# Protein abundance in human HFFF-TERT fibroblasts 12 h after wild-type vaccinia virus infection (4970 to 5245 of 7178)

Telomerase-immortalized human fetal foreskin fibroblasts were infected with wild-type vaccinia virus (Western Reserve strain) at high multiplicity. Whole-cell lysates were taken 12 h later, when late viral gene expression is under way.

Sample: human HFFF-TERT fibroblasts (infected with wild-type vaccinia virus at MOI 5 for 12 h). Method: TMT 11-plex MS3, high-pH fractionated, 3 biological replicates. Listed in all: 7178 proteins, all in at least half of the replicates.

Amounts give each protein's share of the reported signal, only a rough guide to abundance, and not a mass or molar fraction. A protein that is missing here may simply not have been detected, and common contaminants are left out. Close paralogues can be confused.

{"symbol": "BAG6", "accession": "P46379", "matched_species": "Homo sapiens", "share (ppm)": 30}
{"symbol": "PPP1R2", "accession": "P41236", "matched_species": "Homo sapiens", "share (ppm)": 30}
{"symbol": "AS3MT", "accession": "Q9HBK9", "matched_species": "Homo sapiens", "share (ppm)": 30}
{"symbol": "ACOT13", "accession": "Q9NPJ3", "matched_species": "Homo sapiens", "share (ppm)": 30}
{"symbol": "VAMP2", "accession": "P63027", "matched_species": "Homo sapiens", "share (ppm)": 30}
{"symbol": "NKIRAS2", "accession": "Q9NYR9", "matched_species": "Homo sapiens", "share (ppm)": 30}
{"symbol": "RSBN1L", "accession": "Q6PCB5", "matched_species": "Homo sapiens", "share (ppm)": 30}
{"symbol": "RAB5IF", "accession": "Q9BUV8", "matched_species": "Homo sapiens", "share (ppm)": 30}
{"symbol": "KNSTRN", "accession": "Q9Y448", "matched_species": "Homo sapiens", "share (ppm)": 30}
{"symbol": "PNO1", "accession": "Q9NRX1", "matched_species": "Homo sapiens", "share (ppm)": 30}
{"symbol": "ATG3", "accession": "Q9NT62", "matched_species": "Homo sapiens", "share (ppm)": 30}
{"symbol": "PIP5K1C", "accession": "O60331", "matched_species": "Homo sapiens", "share (ppm)": 30}
{"symbol": "MTM1", "accession": "Q13496", "matched_species": "Homo sapiens", "share (ppm)": 29}
{"symbol": "TUBGCP5", "accession": "Q96RT8", "matched_species": "Homo sapiens", "share (ppm)": 29}
{"symbol": "IGFBP3", "accession": "P17936", "matched_species": "Homo sapiens", "share (ppm)": 29}
{"symbol": "SMG9", "accession": "Q9H0W8", "matched_species": "Homo sapiens", "share (ppm)": 29}
{"symbol": "HIKESHI", "accession": "Q53FT3", "matched_species": "Homo sapiens", "share (ppm)": 29}
{"symbol": "COMMD8", "accession": "Q9NX08", "matched_species": "Homo sapiens", "share (ppm)": 29}
{"symbol": "IFRD1", "accession": "O00458", "matched_species": "Homo sapiens", "share (ppm)": 29}
{"symbol": "GTF3C6", "accession": "Q969F1", "matched_species": "Homo sapiens", "share (ppm)": 29}
{"symbol": "ASF1A", "accession": "Q9Y294", "matched_species": "Homo sapiens", "share (ppm)": 29}
{"symbol": "ANTXR2", "accession": "P58335", "matched_species": "Homo sapiens", "share (ppm)": 29}
{"symbol": "TELO2", "accession": "Q9Y4R8", "matched_species": "Homo sapiens", "share (ppm)": 29}
{"symbol": "SIX5", "accession": "Q8N196", "matched_species": "Homo sapiens", "share (ppm)": 29}
{"symbol": "WDR62", "accession": "O43379", "matched_species": "Homo sapiens", "share (ppm)": 29}
{"symbol": "LRCH4", "accession": "O75427", "matched_species": "Homo sapiens", "share (ppm)": 29}
{"symbol": "DNAJC25", "accession": "Q9H1X3", "matched_species": "Homo sapiens", "share (ppm)": 29}
{"symbol": "MED8", "accession": "Q96G25", "matched_species": "Homo sapiens", "share (ppm)": 29}
{"symbol": "GON7", "accession": "Q9BXV9", "matched_species": "Homo sapiens", "share (ppm)": 29}
{"symbol": "DNMT3A", "accession": "Q9Y6K1", "matched_species": "Homo sapiens", "share (ppm)": 29}
{"symbol": "THAP12", "accession": "O43422", "matched_species": "Homo sapiens", "share (ppm)": 29}
{"symbol": "NRAS", "accession": "P01111", "matched_species": "Homo sapiens", "share (ppm)": 29}
{"symbol": "PRKD2", "accession": "Q9BZL6", "matched_species": "Homo sapiens", "share (ppm)": 29}
{"symbol": "TMEM115", "accession": "Q12893", "matched_species": "Homo sapiens", "share (ppm)": 29}
{"symbol": "LRRC8D", "accession": "Q7L1W4", "matched_species": "Homo sapiens", "share (ppm)": 29}
{"symbol": "PPP2R5A", "accession": "Q15172", "matched_species": "Homo sapiens", "share (ppm)": 29}
{"symbol": "CEP43", "accession": "O95684", "matched_species": "Homo sapiens", "share (ppm)": 29}
{"symbol": "DDX31", "accession": "Q9H8H2", "matched_species": "Homo sapiens", "share (ppm)": 29}
{"symbol": "CDC42EP5", "accession": "Q6NZY7", "matched_species": "Homo sapiens", "share (ppm)": 29}
{"symbol": "LENG1", "accession": "Q96BZ8", "matched_species": "Homo sapiens", "share (ppm)": 29}
{"symbol": "GNAI1", "accession": "P63096", "matched_species": "Homo sapiens", "share (ppm)": 29}
{"symbol": "TTI2", "accession": "Q6NXR4", "matched_species": "Homo sapiens", "share (ppm)": 29}
{"symbol": "UQCC6", "accession": "Q69YU5", "matched_species": "Homo sapiens", "share (ppm)": 29}
{"symbol": "RSRC1", "accession": "Q96IZ7", "matched_species": "Homo sapiens", "share (ppm)": 29}
{"symbol": "GABARAPL2", "accession": "P60520", "matched_species": "Homo sapiens", "share (ppm)": 29}
{"symbol": "OARD1", "accession": "Q9Y530", "matched_species": "Homo sapiens", "share (ppm)": 29}
{"symbol": "HACL1", "accession": "Q9UJ83", "matched_species": "Homo sapiens", "share (ppm)": 29}
{"symbol": "FDXR", "accession": "P22570", "matched_species": "Homo sapiens", "share (ppm)": 29}
{"symbol": "SLC44A2", "accession": "Q8IWA5", "matched_species": "Homo sapiens", "share (ppm)": 29}
{"symbol": "GGNBP2", "accession": "Q9H3C7", "matched_species": "Homo sapiens", "share (ppm)": 29}
{"symbol": "NHP2", "accession": "Q9NX24", "matched_species": "Homo sapiens", "share (ppm)": 29}
{"symbol": "METTL2A", "accession": "Q96IZ6", "matched_species": "Homo sapiens", "share (ppm)": 29}
{"symbol": "SEPTIN5", "accession": "Q99719", "matched_species": "Homo sapiens", "share (ppm)": 29}
{"symbol": "RPS6KA1", "accession": "Q15418", "matched_species": "Homo sapiens", "share (ppm)": 29}
{"symbol": "MAP4K3", "accession": "Q8IVH8", "matched_species": "Homo sapiens", "share (ppm)": 29}
{"symbol": "STK11", "accession": "Q15831", "matched_species": "Homo sapiens", "share (ppm)": 29}
{"symbol": "FMNL1", "accession": "O95466", "matched_species": "Homo sapiens", "share (ppm)": 29}
{"symbol": "LPAR1", "accession": "Q92633", "matched_species": "Homo sapiens", "share (ppm)": 29}
{"symbol": "FAM162A", "accession": "Q96A26", "matched_species": "Homo sapiens", "share (ppm)": 29}
{"symbol": "MARCHF7", "accession": "Q9H992", "matched_species": "Homo sapiens", "share (ppm)": 29}
{"symbol": "TRMT11", "accession": "Q7Z4G4", "matched_species": "Homo sapiens", "share (ppm)": 29}
{"symbol": "ABLIM1", "accession": "O14639", "matched_species": "Homo sapiens", "share (ppm)": 29}
{"symbol": "AARS2", "accession": "Q5JTZ9", "matched_species": "Homo sapiens", "share (ppm)": 29}
{"symbol": "CERCAM", "accession": "Q5T4B2", "matched_species": "Homo sapiens", "share (ppm)": 29}
{"symbol": "MCUR1", "accession": "Q96AQ8", "matched_species": "Homo sapiens", "share (ppm)": 29}
{"symbol": "MSTO1", "accession": "Q9BUK6", "matched_species": "Homo sapiens", "share (ppm)": 29}
{"symbol": "PRSS23", "accession": "O95084", "matched_species": "Homo sapiens", "share (ppm)": 29}
{"symbol": "ZNF592", "accession": "Q92610", "matched_species": "Homo sapiens", "share (ppm)": 29}
{"symbol": "TAF6L", "accession": "Q9Y6J9", "matched_species": "Homo sapiens", "share (ppm)": 29}
{"symbol": "CMC4", "accession": "P56277", "matched_species": "Homo sapiens", "share (ppm)": 29}
{"symbol": "WDR37", "accession": "Q9Y2I8", "matched_species": "Homo sapiens", "share (ppm)": 29}
{"symbol": "UBE2Q1", "accession": "Q7Z7E8", "matched_species": "Homo sapiens", "share (ppm)": 29}
{"symbol": "PAM", "accession": "P19021", "matched_species": "Homo sapiens", "share (ppm)": 29}
{"symbol": "MADD", "accession": "Q8WXG6", "matched_species": "Homo sapiens", "share (ppm)": 29}
{"symbol": "UBQLN1", "accession": "Q9UMX0", "matched_species": "Homo sapiens", "share (ppm)": 29}
{"symbol": "ACSF3", "accession": "Q4G176", "matched_species": "Homo sapiens", "share (ppm)": 29}
{"symbol": "RIPOR2", "accession": "Q9Y4F9", "matched_species": "Homo sapiens", "share (ppm)": 29}
{"symbol": "APLF", "accession": "Q8IW19", "matched_species": "Homo sapiens", "share (ppm)": 28}
{"symbol": "ANKRD26", "accession": "Q9UPS8", "matched_species": "Homo sapiens", "share (ppm)": 28}
{"symbol": "CLEC3B", "accession": "P05452", "matched_species": "Homo sapiens", "share (ppm)": 28}
{"symbol": "ANGPT1", "accession": "Q15389", "matched_species": "Homo sapiens", "share (ppm)": 28}
{"symbol": "UPRT", "accession": "Q96BW1", "matched_species": "Homo sapiens", "share (ppm)": 28}
{"symbol": "TRAPPC2L", "accession": "Q9UL33", "matched_species": "Homo sapiens", "share (ppm)": 28}
{"symbol": "KLHL29", "accession": "Q96CT2", "matched_species": "Homo sapiens", "share (ppm)": 28}
{"symbol": "DGKZ", "accession": "Q13574", "matched_species": "Homo sapiens", "share (ppm)": 28}
{"symbol": "MRPL50", "accession": "Q8N5N7", "matched_species": "Homo sapiens", "share (ppm)": 28}
{"symbol": "MED24", "accession": "O75448", "matched_species": "Homo sapiens", "share (ppm)": 28}
{"symbol": "BRMS1L", "accession": "Q5PSV4", "matched_species": "Homo sapiens", "share (ppm)": 28}
{"symbol": "DAAM1", "accession": "Q9Y4D1", "matched_species": "Homo sapiens", "share (ppm)": 28}
{"symbol": "NUSAP1", "accession": "Q9BXS6", "matched_species": "Homo sapiens", "share (ppm)": 28}
{"symbol": "EIPR1", "accession": "Q53HC9", "matched_species": "Homo sapiens", "share (ppm)": 28}
{"symbol": "NUBP2", "accession": "Q9Y5Y2", "matched_species": "Homo sapiens", "share (ppm)": 28}
{"symbol": "KIF22", "accession": "Q14807", "matched_species": "Homo sapiens", "share (ppm)": 28}
{"symbol": "SELENOS", "accession": "Q9BQE4", "matched_species": "Homo sapiens", "share (ppm)": 28}
{"symbol": "SKA1", "accession": "Q96BD8", "matched_species": "Homo sapiens", "share (ppm)": 28}
{"symbol": "GGA1", "accession": "Q9UJY5", "matched_species": "Homo sapiens", "share (ppm)": 28}
{"symbol": "LATS1", "accession": "O95835", "matched_species": "Homo sapiens", "share (ppm)": 28}
{"symbol": "UCK2", "accession": "Q9BZX2", "matched_species": "Homo sapiens", "share (ppm)": 28}
{"symbol": "DUS2", "accession": "Q9NX74", "matched_species": "Homo sapiens", "share (ppm)": 28}
{"symbol": "FABP4", "accession": "P15090", "matched_species": "Homo sapiens", "share (ppm)": 28}
{"symbol": "SPG7", "accession": "Q9UQ90", "matched_species": "Homo sapiens", "share (ppm)": 28}
{"symbol": "DCAF8", "accession": "Q5TAQ9", "matched_species": "Homo sapiens", "share (ppm)": 28}
{"symbol": "OTULINL", "accession": "Q9NUU6", "matched_species": "Homo sapiens", "share (ppm)": 28}
{"symbol": "IFT172", "accession": "Q9UG01", "matched_species": "Homo sapiens", "share (ppm)": 28}
{"symbol": "RFLNB", "accession": "Q8N5W9", "matched_species": "Homo sapiens", "share (ppm)": 28}
{"symbol": "SEC61B", "accession": "P60468", "matched_species": "Homo sapiens", "share (ppm)": 28}
{"symbol": "UBAP1", "accession": "Q9NZ09", "matched_species": "Homo sapiens", "share (ppm)": 28}
{"symbol": "RRAGC", "accession": "Q9HB90", "matched_species": "Homo sapiens", "share (ppm)": 28}
{"symbol": "ARID5B", "accession": "Q14865", "matched_species": "Homo sapiens", "share (ppm)": 28}
{"symbol": "ZNF428", "accession": "Q96B54", "matched_species": "Homo sapiens", "share (ppm)": 28}
{"symbol": "COX17", "accession": "Q14061", "matched_species": "Homo sapiens", "share (ppm)": 28}
{"symbol": "ECSIT", "accession": "Q9BQ95", "matched_species": "Homo sapiens", "share (ppm)": 28}
{"symbol": "C19orf47", "accession": "Q8N9M1", "matched_species": "Homo sapiens", "share (ppm)": 28}
{"symbol": "LOXL3", "accession": "P58215", "matched_species": "Homo sapiens", "share (ppm)": 28}
{"symbol": "ATP5F1D", "accession": "P30049", "matched_species": "Homo sapiens", "share (ppm)": 28}
{"symbol": "FZD1", "accession": "Q9UP38", "matched_species": "Homo sapiens", "share (ppm)": 28}
{"symbol": "CETN2", "accession": "P41208", "matched_species": "Homo sapiens", "share (ppm)": 28}
{"symbol": "CDK7", "accession": "P50613", "matched_species": "Homo sapiens", "share (ppm)": 28}
{"symbol": "PRIM2", "accession": "P49643", "matched_species": "Homo sapiens", "share (ppm)": 28}
{"symbol": "FTH1", "accession": "P02794", "matched_species": "Homo sapiens", "share (ppm)": 28}
{"symbol": "CGAS", "accession": "Q8N884", "matched_species": "Homo sapiens", "share (ppm)": 28}
{"symbol": "CHMP6", "accession": "Q96FZ7", "matched_species": "Homo sapiens", "share (ppm)": 28}
{"symbol": "TTC5", "accession": "Q8N0Z6", "matched_species": "Homo sapiens", "share (ppm)": 28}
{"symbol": "TFB2M", "accession": "Q9H5Q4", "matched_species": "Homo sapiens", "share (ppm)": 28}
{"symbol": "ZNF22", "accession": "P17026", "matched_species": "Homo sapiens", "share (ppm)": 28}
{"symbol": "EXOG", "accession": "Q9Y2C4", "matched_species": "Homo sapiens", "share (ppm)": 28}
{"symbol": "TRNAU1AP", "accession": "Q9NX07", "matched_species": "Homo sapiens", "share (ppm)": 28}
{"symbol": "NDUFB7", "accession": "P17568", "matched_species": "Homo sapiens", "share (ppm)": 28}
{"symbol": "TRHDE", "accession": "Q9UKU6", "matched_species": "Homo sapiens", "share (ppm)": 28}
{"symbol": "UBE3B", "accession": "Q7Z3V4", "matched_species": "Homo sapiens", "share (ppm)": 28}
{"symbol": "FADD", "accession": "Q13158", "matched_species": "Homo sapiens", "share (ppm)": 28}
{"symbol": "CXXC1", "accession": "Q9P0U4", "matched_species": "Homo sapiens", "share (ppm)": 28}
{"symbol": "DCXR", "accession": "Q7Z4W1", "matched_species": "Homo sapiens", "share (ppm)": 28}
{"symbol": "MAZ", "accession": "P56270", "matched_species": "Homo sapiens", "share (ppm)": 28}
{"symbol": "LDLRAP1", "accession": "Q5SW96", "matched_species": "Homo sapiens", "share (ppm)": 28}
{"symbol": "MRPL33", "accession": "O75394", "matched_species": "Homo sapiens", "share (ppm)": 28}
{"symbol": "MRPL10", "accession": "Q7Z7H8", "matched_species": "Homo sapiens", "share (ppm)": 28}
{"symbol": "NIP7", "accession": "Q9Y221", "matched_species": "Homo sapiens", "share (ppm)": 28}
{"symbol": "MRGPRF", "accession": "Q96AM1", "matched_species": "Homo sapiens", "share (ppm)": 28}
{"symbol": "TRPS1", "accession": "Q9UHF7", "matched_species": "Homo sapiens", "share (ppm)": 27}
{"symbol": "RAD54L2", "accession": "Q9Y4B4", "matched_species": "Homo sapiens", "share (ppm)": 27}
{"symbol": "ARL6IP4", "accession": "Q66PJ3", "matched_species": "Homo sapiens", "share (ppm)": 27}
{"symbol": "NCSTN", "accession": "Q92542", "matched_species": "Homo sapiens", "share (ppm)": 27}
{"symbol": "HECA", "accession": "Q9UBI9", "matched_species": "Homo sapiens", "share (ppm)": 27}
{"symbol": "SEMA3B", "accession": "Q13214", "matched_species": "Homo sapiens", "share (ppm)": 27}
{"symbol": "COLGALT2", "accession": "Q8IYK4", "matched_species": "Homo sapiens", "share (ppm)": 27}
{"symbol": "CAV2", "accession": "P51636", "matched_species": "Homo sapiens", "share (ppm)": 27}
{"symbol": "COMMD6", "accession": "Q7Z4G1", "matched_species": "Homo sapiens", "share (ppm)": 27}
{"symbol": "KTI12", "accession": "Q96EK9", "matched_species": "Homo sapiens", "share (ppm)": 27}
{"symbol": "RPRD1A", "accession": "Q96P16", "matched_species": "Homo sapiens", "share (ppm)": 27}
{"symbol": "SAP30", "accession": "O75446", "matched_species": "Homo sapiens", "share (ppm)": 27}
{"symbol": "TSEN15", "accession": "Q8WW01", "matched_species": "Homo sapiens", "share (ppm)": 27}
{"symbol": "SENP1", "accession": "Q9P0U3", "matched_species": "Homo sapiens", "share (ppm)": 27}
{"symbol": "FAM120B", "accession": "Q96EK7", "matched_species": "Homo sapiens", "share (ppm)": 27}
{"symbol": "GINS1", "accession": "Q14691", "matched_species": "Homo sapiens", "share (ppm)": 27}
{"symbol": "MOCS3", "accession": "O95396", "matched_species": "Homo sapiens", "share (ppm)": 27}
{"symbol": "FBXW8", "accession": "Q8N3Y1", "matched_species": "Homo sapiens", "share (ppm)": 27}
{"symbol": "EEF1AKMT2", "accession": "Q5JPI9", "matched_species": "Homo sapiens", "share (ppm)": 27}
{"symbol": "HPS3", "accession": "Q969F9", "matched_species": "Homo sapiens", "share (ppm)": 27}
{"symbol": "TOP3A", "accession": "Q13472", "matched_species": "Homo sapiens", "share (ppm)": 27}
{"symbol": "SCAMP2", "accession": "O15127", "matched_species": "Homo sapiens", "share (ppm)": 27}
{"symbol": "HELLS", "accession": "Q9NRZ9", "matched_species": "Homo sapiens", "share (ppm)": 27}
{"symbol": "CXorf38", "accession": "Q8TB03", "matched_species": "Homo sapiens", "share (ppm)": 27}
{"symbol": "TBP", "accession": "P20226", "matched_species": "Homo sapiens", "share (ppm)": 27}
{"symbol": "AP5Z1", "accession": "O43299", "matched_species": "Homo sapiens", "share (ppm)": 27}
{"symbol": "EFR3A", "accession": "Q14156", "matched_species": "Homo sapiens", "share (ppm)": 27}
{"symbol": "TECPR1", "accession": "Q7Z6L1", "matched_species": "Homo sapiens", "share (ppm)": 27}
{"symbol": "ZFX", "accession": "P17010", "matched_species": "Homo sapiens", "share (ppm)": 27}
{"symbol": "TIMM10B", "accession": "Q9Y5J6", "matched_species": "Homo sapiens", "share (ppm)": 27}
{"symbol": "RAP2C", "accession": "Q9Y3L5", "matched_species": "Homo sapiens", "share (ppm)": 27}
{"symbol": "PKMYT1", "accession": "Q99640", "matched_species": "Homo sapiens", "share (ppm)": 27}
{"symbol": "H2AC21", "accession": "Q8IUE6", "matched_species": "Homo sapiens", "share (ppm)": 27}
{"symbol": "TSEN34", "accession": "Q9BSV6", "matched_species": "Homo sapiens", "share (ppm)": 27}
{"symbol": "RABL3", "accession": "Q5HYI8", "matched_species": "Homo sapiens", "share (ppm)": 27}
{"symbol": "RPAP1", "accession": "Q9BWH6", "matched_species": "Homo sapiens", "share (ppm)": 27}
{"symbol": "TMEM87A", "accession": "Q8NBN3", "matched_species": "Homo sapiens", "share (ppm)": 27}
{"symbol": "ZNFX1", "accession": "Q9P2E3", "matched_species": "Homo sapiens", "share (ppm)": 27}
{"symbol": "TRAM1", "accession": "Q15629", "matched_species": "Homo sapiens", "share (ppm)": 27}
{"symbol": "FARS2", "accession": "O95363", "matched_species": "Homo sapiens", "share (ppm)": 27}
{"symbol": "GPCPD1", "accession": "Q9NPB8", "matched_species": "Homo sapiens", "share (ppm)": 27}
{"symbol": "ENPP2", "accession": "Q13822", "matched_species": "Homo sapiens", "share (ppm)": 27}
{"symbol": "NXT2", "accession": "Q9NPJ8", "matched_species": "Homo sapiens", "share (ppm)": 27}
{"symbol": "PIGK", "accession": "Q92643", "matched_species": "Homo sapiens", "share (ppm)": 27}
{"symbol": "PLEKHM1", "accession": "Q9Y4G2", "matched_species": "Homo sapiens", "share (ppm)": 27}
{"symbol": "ABI2", "accession": "Q9NYB9", "matched_species": "Homo sapiens", "share (ppm)": 27}
{"symbol": "ANAPC5", "accession": "Q9UJX4", "matched_species": "Homo sapiens", "share (ppm)": 27}
{"symbol": "MGA", "accession": "Q8IWI9", "matched_species": "Homo sapiens", "share (ppm)": 27}
{"symbol": "MRPL21", "accession": "Q7Z2W9", "matched_species": "Homo sapiens", "share (ppm)": 27}
{"symbol": "ARSA", "accession": "P15289", "matched_species": "Homo sapiens", "share (ppm)": 27}
{"symbol": "AMOTL1", "accession": "Q8IY63", "matched_species": "Homo sapiens", "share (ppm)": 27}
{"symbol": "IFT81", "accession": "Q8WYA0", "matched_species": "Homo sapiens", "share (ppm)": 27}
{"symbol": "LY75", "accession": "O60449", "matched_species": "Homo sapiens", "share (ppm)": 27}
{"symbol": "PABPN1", "accession": "Q86U42", "matched_species": "Homo sapiens", "share (ppm)": 27}
{"symbol": "SMG7", "accession": "Q92540", "matched_species": "Homo sapiens", "share (ppm)": 27}
{"symbol": "TPST1", "accession": "O60507", "matched_species": "Homo sapiens", "share (ppm)": 27}
{"symbol": "KDM3A", "accession": "Q9Y4C1", "matched_species": "Homo sapiens", "share (ppm)": 27}
{"symbol": "FBXO11", "accession": "Q86XK2", "matched_species": "Homo sapiens", "share (ppm)": 27}
{"symbol": "POLB", "accession": "P06746", "matched_species": "Homo sapiens", "share (ppm)": 27}
{"symbol": "ARL6IP6", "accession": "Q8N6S5", "matched_species": "Homo sapiens", "share (ppm)": 27}
{"symbol": "OPG149", "accession": "Q80HV3", "matched_species": "Vaccinia virus", "share (ppm)": 27}
{"symbol": "PRR14", "accession": "Q9BWN1", "matched_species": "Homo sapiens", "share (ppm)": 27}
{"symbol": "NRF1", "accession": "Q16656", "matched_species": "Homo sapiens", "share (ppm)": 27}
{"symbol": "HGH1", "accession": "Q9BTY7", "matched_species": "Homo sapiens", "share (ppm)": 27}
{"symbol": "LCOR", "accession": "Q96JN0", "matched_species": "Homo sapiens", "share (ppm)": 27}
{"symbol": "STAT5B", "accession": "P51692", "matched_species": "Homo sapiens", "share (ppm)": 27}
{"symbol": "GINS3", "accession": "Q9BRX5", "matched_species": "Homo sapiens", "share (ppm)": 27}
{"symbol": "ANKRD40", "accession": "Q6AI12", "matched_species": "Homo sapiens", "share (ppm)": 27}
{"symbol": "MRTFA", "accession": "Q969V6", "matched_species": "Homo sapiens", "share (ppm)": 27}
{"symbol": "MTFR1", "accession": "Q15390", "matched_species": "Homo sapiens", "share (ppm)": 27}
{"symbol": "SLC39A7", "accession": "Q92504", "matched_species": "Homo sapiens", "share (ppm)": 26}
{"symbol": "CHD1L", "accession": "Q86WJ1", "matched_species": "Homo sapiens", "share (ppm)": 26}
{"symbol": "TRAF3IP1", "accession": "Q8TDR0", "matched_species": "Homo sapiens", "share (ppm)": 26}
{"symbol": "RRM2B", "accession": "Q7LG56", "matched_species": "Homo sapiens", "share (ppm)": 26}
{"symbol": "SRC", "accession": "P12931", "matched_species": "Homo sapiens", "share (ppm)": 26}
{"symbol": "DHX40", "accession": "Q8IX18", "matched_species": "Homo sapiens", "share (ppm)": 26}
{"symbol": "RERE", "accession": "Q9P2R6", "matched_species": "Homo sapiens", "share (ppm)": 26}
{"symbol": "CTDSPL2", "accession": "Q05D32", "matched_species": "Homo sapiens", "share (ppm)": 26}
{"symbol": "PNKD", "accession": "Q8N490", "matched_species": "Homo sapiens", "share (ppm)": 26}
{"symbol": "ACACB", "accession": "O00763", "matched_species": "Homo sapiens", "share (ppm)": 26}
{"symbol": "FER", "accession": "P16591", "matched_species": "Homo sapiens", "share (ppm)": 26}
{"symbol": "TUT1", "accession": "Q9H6E5", "matched_species": "Homo sapiens", "share (ppm)": 26}
{"symbol": "MECR", "accession": "Q9BV79", "matched_species": "Homo sapiens", "share (ppm)": 26}
{"symbol": "COA7", "accession": "Q96BR5", "matched_species": "Homo sapiens", "share (ppm)": 26}
{"symbol": "CHD9", "accession": "Q3L8U1", "matched_species": "Homo sapiens", "share (ppm)": 26}
{"symbol": "EMC7", "accession": "Q9NPA0", "matched_species": "Homo sapiens", "share (ppm)": 26}
{"symbol": "AAGAB", "accession": "Q6PD74", "matched_species": "Homo sapiens", "share (ppm)": 26}
{"symbol": "MMGT1", "accession": "Q8N4V1", "matched_species": "Homo sapiens", "share (ppm)": 26}
{"symbol": "NDEL1", "accession": "Q9GZM8", "matched_species": "Homo sapiens", "share (ppm)": 26}
{"symbol": "BOD1", "accession": "Q96IK1", "matched_species": "Homo sapiens", "share (ppm)": 26}
{"symbol": "TP53I11", "accession": "O14683", "matched_species": "Homo sapiens", "share (ppm)": 26}
{"symbol": "AP4B1", "accession": "Q9Y6B7", "matched_species": "Homo sapiens", "share (ppm)": 26}
{"symbol": "GIGYF1", "accession": "O75420", "matched_species": "Homo sapiens", "share (ppm)": 26}
{"symbol": "MRPL55", "accession": "Q7Z7F7", "matched_species": "Homo sapiens", "share (ppm)": 26}
{"symbol": "MRPS33", "accession": "Q9Y291", "matched_species": "Homo sapiens", "share (ppm)": 26}
{"symbol": "BICRA", "accession": "Q9NZM4", "matched_species": "Homo sapiens", "share (ppm)": 26}
{"symbol": "HMGN4", "accession": "O00479", "matched_species": "Homo sapiens", "share (ppm)": 26}
{"symbol": "MED23", "accession": "Q9ULK4", "matched_species": "Homo sapiens", "share (ppm)": 26}
{"symbol": "RNF167", "accession": "Q9H6Y7", "matched_species": "Homo sapiens", "share (ppm)": 26}
{"symbol": "TARBP2", "accession": "Q15633", "matched_species": "Homo sapiens", "share (ppm)": 26}
{"symbol": "TAPT1", "accession": "Q6NXT6", "matched_species": "Homo sapiens", "share (ppm)": 26}
{"symbol": "ELP3", "accession": "Q9H9T3", "matched_species": "Homo sapiens", "share (ppm)": 26}
{"symbol": "OPG047", "accession": "P24357", "matched_species": "Vaccinia virus", "share (ppm)": 26}
{"symbol": "KRIT1", "accession": "O00522", "matched_species": "Homo sapiens", "share (ppm)": 26}
{"symbol": "FAM20B", "accession": "O75063", "matched_species": "Homo sapiens", "share (ppm)": 26}
{"symbol": "PPFIA2", "accession": "O75334", "matched_species": "Homo sapiens", "share (ppm)": 26}
{"symbol": "MAP3K2", "accession": "Q9Y2U5", "matched_species": "Homo sapiens", "share (ppm)": 26}
{"symbol": "BLOC1S5", "accession": "Q8TDH9", "matched_species": "Homo sapiens", "share (ppm)": 26}
{"symbol": "MDP1", "accession": "Q86V88", "matched_species": "Homo sapiens", "share (ppm)": 26}
{"symbol": "IQSEC1", "accession": "Q6DN90", "matched_species": "Homo sapiens", "share (ppm)": 26}
{"symbol": "NR2F1", "accession": "P10589", "matched_species": "Homo sapiens", "share (ppm)": 26}
{"symbol": "ENDOG", "accession": "Q14249", "matched_species": "Homo sapiens", "share (ppm)": 26}
{"symbol": "UPF3A", "accession": "Q9H1J1", "matched_species": "Homo sapiens", "share (ppm)": 26}
{"symbol": "COL4A1", "accession": "P02462", "matched_species": "Homo sapiens", "share (ppm)": 26}
{"symbol": "TATDN1", "accession": "Q6P1N9", "matched_species": "Homo sapiens", "share (ppm)": 26}
{"symbol": "PANX1", "accession": "Q96RD7", "matched_species": "Homo sapiens", "share (ppm)": 26}
{"symbol": "MRM1", "accession": "Q6IN84", "matched_species": "Homo sapiens", "share (ppm)": 26}
{"symbol": "STK17A", "accession": "Q9UEE5", "matched_species": "Homo sapiens", "share (ppm)": 26}
{"symbol": "AKAP6", "accession": "Q13023", "matched_species": "Homo sapiens", "share (ppm)": 26}
{"symbol": "MSRB2", "accession": "Q9Y3D2", "matched_species": "Homo sapiens", "share (ppm)": 26}
{"symbol": "PCGF2", "accession": "P35227", "matched_species": "Homo sapiens", "share (ppm)": 26}
{"symbol": "NAGPA", "accession": "Q9UK23", "matched_species": "Homo sapiens", "share (ppm)": 26}
{"symbol": "KAT6B", "accession": "Q8WYB5", "matched_species": "Homo sapiens", "share (ppm)": 26}
{"symbol": "HELZ2", "accession": "Q9BYK8", "matched_species": "Homo sapiens", "share (ppm)": 26}
{"symbol": "FEZ2", "accession": "Q9UHY8", "matched_species": "Homo sapiens", "share (ppm)": 26}
{"symbol": "TRAPPC5", "accession": "Q8IUR0", "matched_species": "Homo sapiens", "share (ppm)": 26}
{"symbol": "MICOS13", "accession": "Q5XKP0", "matched_species": "Homo sapiens", "share (ppm)": 25}
{"symbol": "OPG002", "accession": "Q76ZJ3", "matched_species": "Vaccinia virus", "share (ppm)": 25}
{"symbol": "BRAP", "accession": "Q7Z569", "matched_species": "Homo sapiens", "share (ppm)": 25}
{"symbol": "PDZD8", "accession": "Q8NEN9", "matched_species": "Homo sapiens", "share (ppm)": 25}
{"symbol": "OBSL1", "accession": "O75147", "matched_species": "Homo sapiens", "share (ppm)": 25}
{"symbol": "CLK1", "accession": "P49759", "matched_species": "Homo sapiens", "share (ppm)": 25}
{"symbol": "SDHAF4", "accession": "Q5VUM1", "matched_species": "Homo sapiens", "share (ppm)": 25}
{"symbol": "TOR3A", "accession": "Q9H497", "matched_species": "Homo sapiens", "share (ppm)": 25}
{"symbol": "CDK19", "accession": "Q9BWU1", "matched_species": "Homo sapiens", "share (ppm)": 25}
{"symbol": "POT1", "accession": "Q9NUX5", "matched_species": "Homo sapiens", "share (ppm)": 25}
{"symbol": "TAB2", "accession": "Q9NYJ8", "matched_species": "Homo sapiens", "share (ppm)": 25}